== Homo sapiens PLPPR2, Phospholipid phosphatase-related protein type 2 ==

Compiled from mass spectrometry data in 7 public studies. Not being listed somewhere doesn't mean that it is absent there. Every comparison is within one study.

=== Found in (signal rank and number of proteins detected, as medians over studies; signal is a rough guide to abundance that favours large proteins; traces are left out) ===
iPSC-derived cortical neurons | #2600 of 4600 (1 study)
hippocampal graft (Homo sapiens with Mus musculus) | #3900 of 7600 (1 study)
cortical organoids | #3500 of 6100 (1 study)

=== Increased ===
cortical organoids (IDMA medium) vs undifferentiated iPSCs, in 10-week cortical organoids differentiated from human induced pluripotent stem cells vs human induced pluripotent stem cells (UCLiOO017-A-1 line): quantified only in IDMA organoid (n=3)
cortical organoids (BrainPhys medium) vs undifferentiated iPSCs, in 10-week cortical organoids differentiated from human induced pluripotent stem cells vs human induced pluripotent stem cells (UCLiOO017-A-1 line): quantified only in BrainPhys organoid (n=3)
DMAG-17 (3 days) vs untreated, in proliferative early-passage human IMR90 lung fibroblasts: 2× (n=3)
day 3 of neuronal differentiation vs undifferentiated iPSCs, in human KOLF2.1J iPSCs differentiated into neurons in culture: quantified only in day 3 (n=5)
day 10 of neuronal differentiation vs undifferentiated iPSCs, in human KOLF2.1J iPSCs differentiated into neurons in culture: quantified only in day 10 (n=5)
day 14 of neuronal differentiation vs undifferentiated iPSCs, in human KOLF2.1J iPSCs differentiated into neurons in culture: quantified only in day 14 (n=5)
day 21 of neuronal differentiation vs undifferentiated iPSCs, in human KOLF2.1J iPSCs differentiated into neurons in culture: quantified only in day 21 (n=5)
day 28 of neuronal differentiation vs undifferentiated iPSCs, in human KOLF2.1J iPSCs differentiated into neurons in culture: quantified only in day 28 (n=5)
TBXT-inhibiting DARPin D4 vs control DARPin E3_5, both with IGFBP3 knockout, in human UM-Chor1 chordoma cells expressing Cas9: 1.8× (n=3)

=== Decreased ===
iPSC 201B7 vs parental dermal fibroblasts, in human induced pluripotent stem cells 201B7 vs human dermal fibroblasts HDF1388 in culture: quantified only in Fibroblasts (n=3)